Title: ZNF564 Zinc finger protein 564, Homo sapiens [Q8TBZ8]

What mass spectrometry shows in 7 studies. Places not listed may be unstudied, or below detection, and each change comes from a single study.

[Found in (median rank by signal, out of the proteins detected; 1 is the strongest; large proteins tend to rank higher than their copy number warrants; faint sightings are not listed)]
Huh7 cells  no. 6300 of 11000 (1 study)
SEM cells  no. 5400 of 8100 (1 study)

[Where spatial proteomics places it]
nucleus  NCI-H1975 cells, NCI-H727 cells

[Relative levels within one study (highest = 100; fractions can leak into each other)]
MOLT-13 cells 100, COG-LL-394h cells 100, MHH-CALL-4 cells 88, COG-LL-355h cells 81, down to Jurkat cells 29

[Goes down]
H9 human embryonic stem cells differentiating into induced neurons by NGN2 induction; day 1 vs day 0 of neuronal differentiation: 1.4x (n=2)
H9 human embryonic stem cells differentiating into induced neurons by NGN2 induction; day 2 vs day 0 of neuronal differentiation: 2.5x (n=2)
H9 human embryonic stem cells differentiating into induced neurons by NGN2 induction; day 4 vs day 0 of neuronal differentiation: 1.3x (n=2)
H9 human embryonic stem cells differentiating into induced neurons by NGN2 induction; day 6 vs day 0 of neuronal differentiation: 1.6x (n=2); this study has 3 more such comparisons

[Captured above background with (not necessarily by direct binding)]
RIME pull-downs from human MCF-7 cells; TRIM24 pull-down vs IgG: quantified only in MCF-7 TRIM24 (n=4)
His6-tagged bait pull-downs on m-IMAC columns from human MCF-7 cell lysate; His6-Max pull-down vs His6-GFP control pull-down: 5.8x (n=3, technical repeats)